PC P-34:1

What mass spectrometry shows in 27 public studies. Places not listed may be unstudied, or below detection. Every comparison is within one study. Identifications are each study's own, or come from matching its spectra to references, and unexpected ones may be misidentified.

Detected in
- blood plasma (Homo sapiens)	4 studies
- feces (Homo sapiens)	2 studies
- blood plasma (Mus musculus)	2 studies
- retina (Mus musculus)	2 studies
- blood plasma (Canis lupus familiaris)	1 study
- MDA-MB-468 cells (Homo sapiens)	1 study
- blood serum (Homo sapiens)	1 study
- SKOV3IP1 cells (Homo sapiens)	1 study
- pancreatic cyst fluid (Homo sapiens)	1 study
- subcutaneous adipose tissue (Homo sapiens)	1 study
- visceral adipose tissue (Homo sapiens)	1 study
- 22Rv1 cells (Homo sapiens)	1 study
- umbilical cord blood plasma (Homo sapiens)	1 study
- cord blood plasma (Homo sapiens)	1 study
- thyroid (Homo sapiens)	1 study
- frontal cortex (Homo sapiens)	1 study
- embryonic fibroblasts (Mus musculus)	1 study
- cecal contents (Mus musculus)	1 study
- cecum (Mus musculus)	1 study
- cecum (Mus musculus with Bacteroides thetaiotaomicron)	1 study
- blood serum (Mus musculus)	1 study
- ear skin (Mus musculus)	1 study
- cultured cells (Trypanosoma brucei brucei)	1 study

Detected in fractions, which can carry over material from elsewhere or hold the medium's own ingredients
- blood plasma, HDL (Homo sapiens)	1 study
- frontal cortex, extracellular vesicles (Homo sapiens)	1 study

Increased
- deoxycholic acid in drinking water vs plain water, both on chow diet, in serum of adult male C57BL/6 mice: 1.7x (n=11)
- Spade vs wild type at 10 weeks, in ear skin of mice at 10 weeks of age: 6.2x (n=3)

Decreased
- db/db diabetic vs db/m control, in blood plasma of mice: 3.4x (n=5)
- tetracosactide (25 weeks) vs before treatment, in blood plasma of fasted adult Beagle dogs in the tetracosactide study: 3.3x (n=6)
- high-fat diet vs chow diet, both with plain water, in serum of adult male C57BL/6 mice: 1.7x (n=11)
- 370 µM homocysteine for 48 h vs 100 µM methionine at 0 h, in human MDA-MB-468 breast cancer cells: 1.9x (n=4)